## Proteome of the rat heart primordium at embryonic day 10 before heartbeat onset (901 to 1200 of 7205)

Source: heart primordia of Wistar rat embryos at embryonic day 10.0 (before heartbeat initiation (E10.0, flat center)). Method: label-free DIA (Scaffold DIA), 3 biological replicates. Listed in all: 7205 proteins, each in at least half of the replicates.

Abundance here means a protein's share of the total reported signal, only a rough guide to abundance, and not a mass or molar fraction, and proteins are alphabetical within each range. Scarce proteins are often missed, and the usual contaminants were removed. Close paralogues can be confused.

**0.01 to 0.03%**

Acaa1b
Acin1
Aco1
Acy1a
Add1
Adk
Afp
Ahsg
Akap12
Anapc1
Anapc7
Ank1
Anxa11
Anxa7
Ap1b1
Ap3b1
Ap3d1
Aprt
Arf4
Arfgap2
Arl2
Arpp19
Atp5me
Atp5mf
Birc6
Bop1
Brd4
Bysl
Bzw2
Ca4
Cald1
Calu
Capn2
Cbx5
Ccar2
Ccdc58
Cd2ap
Cdh2
Cdk11b
Cebpz
Cfdp1
Cgnl1
Chd1
Cherp
Chmp4b
Chtopl1
Clasp1
Clasp2
Clic1
Clint1
Cluh
Col1a1
Cops2
Cops7a
Cpne1
Cpsf1
Cpsf2
Crabp2
Csrp1
Cstb
Cubn
Cul5
Cycs
Cyfip1
Dcakd
Dctn1
Ddx24
Ddx3x
Ddx47
Dhfr
Dhx30
Dlg1
Dnaja2
Dnajc7
Dnm1l
Dnph1
Dock1
Dpf2
Dpp3
Dsp
Dut
Ebna1bp2
Ecpas
Edc4
Edf1
Eif1ax
Eif2s3
Elob
Elp2
Emc1
Emd
Epb42
Ercc6l
Ergic1
Etfa
Etfb
Exosc10
Fam98a
Far1
Farp1
Fbln1
Fen1
Fkbp5
Ftsj3
Glg1
Gnb1
Gnl2
Gnl3
Gps1
Gpx1
Greb1l
H1fx
Hadha
Hectd1
Hmgcs1
Hnrnph3
Hnrnpll
Hrg
Hsd17b12
Hspbap1
Hspg2
Htatsf1
Idh3a
Iqgap2
Itgb1
Itpa
Kif2a
Kif4a
Kntc1
Lama5
Larp7
Las1l
Letm1
Llgl1
LOC108348180
Lrp1
Lrrc47
Lsm12
Lsm14a
Luzp1
Mad1l1
Manf
Map1
Map2k1
Mat2b
Mfn1
Mir100hgl
Mlec
Mogs
Msi1
Mtdh
Myh14
Nacc1
Napa
Ncapd2
Ncapg
Ndufa4
Ndufb10
Ndufs2
Nmral1
Nmt1
Noc2l
Nol6
Nomo1
Npm3
Nrdc
Nsd2
Nufip2
Nup107
Nup160
Nup188
Nup43
Nup50
Nup88
Oat
Oga
Ogdh
Otud4
Papss1
Pdha1
Pdhb
Pdlim1
Pds5b
Pfkp
Pgam5
Pgm1
Pgrmc1
Pitpnb
Plaa
Pmm2
Podxl
Pola1
Polr2e
Ppih
Ppil1
Ppp1ca
Ppp1cb
Ppp1r12a
Ppp1r7
Ppp2r1b
Ppp4r3a
Ppp4r3b
Ppp5c
Prdx3
Prdx5
Prpf4
Prpf40a
Psma2
Psma4
Psmd9
Psme1
Ptpn11
Qdpr
Rab14
Rab6a
Rabl3
Rad21
Rad50
Ranbp3
Rap1b
Raver1
Rbm10
Rbm39
Rcn1
Rfc5
Rhoa
Rif1
Rnh1
Rpl19
Rpl23a
Rpl8
Rps15
Rps4x
Rrp1b
Rtf1
Sart3
Sbds
Sec13
Sec23b
Sec23ip
Sec61a1
Sec63
Septin11
Septin7
Serpina3k
Serpina3l
Serpina3n
Serpinc1
Sf3a2
Sf3a3
Sfxn1
Skiv2l
Slc25a11
Smarcb1
Smurf1
Snx5
Srp54
Srp68
Srpk1
Srpra
Srprb
Stmn2
Sucla2
Tbl3
Tcea1
Tecr
Tjp2
Tm9sf4
Tomm70
Tp53bp1
Tpx2
Trappc8
Trim71
Tubb2b
Txndc5
U2surp
Ube2o
Ube3a
Uchl1
Ugp2
Unc45a
Usp15
Usp39
Usp47
Utp14a
Utrn
Vapb
Vbp1
Vcan
Vrk1
Wars1
Wbp11
Wdr12
Wdr33
Xpo7
Ylpm1
Yme1l1
Zc3h11a
Zfr
Zmym4